Helicobacter pylori ATP synthase subunit b (atpF) [Q9ZK77]

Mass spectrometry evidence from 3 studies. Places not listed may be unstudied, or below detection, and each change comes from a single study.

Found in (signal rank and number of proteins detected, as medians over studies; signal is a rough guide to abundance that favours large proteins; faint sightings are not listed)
cultured cells: #390 of 1100 (3 studies, 170 to 440)

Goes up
trypsin shaving vs no trypsin, 10 min, PFA-fixed cells [shaving supernatant of live Helicobacter pylori strain J99 cells]: quantified only in fixed trypsin 10 (n=4)
luteolin (32 ug/ml, 24 h) vs DMSO [Helicobacter pylori ATCC 43504 cultures]: 1.6x (n=3)

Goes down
trypsin shaving vs no trypsin, 30 min, PFA-fixed cells [shaving supernatant of live Helicobacter pylori strain J99 cells]: 6.9x (n=4)